# Myocyte-specific enhancer factor 2C (Mef2c) in Rattus norvegicus

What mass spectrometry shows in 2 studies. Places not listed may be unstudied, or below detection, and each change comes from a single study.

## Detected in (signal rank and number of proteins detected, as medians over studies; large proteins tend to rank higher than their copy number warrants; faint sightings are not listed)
primitive heart tube	rank 3600 of 7100 (1 study)

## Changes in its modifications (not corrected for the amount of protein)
S222 phosphorylation (A0A096MJY4): differentiated rat L6 myotubes | hyperosmotic stress vs untreated | 1.9-fold higher (n=3)
S228 phosphorylation (A0A096MJY4): differentiated rat L6 myotubes | hyperosmotic stress vs untreated | 4-fold higher (n=3)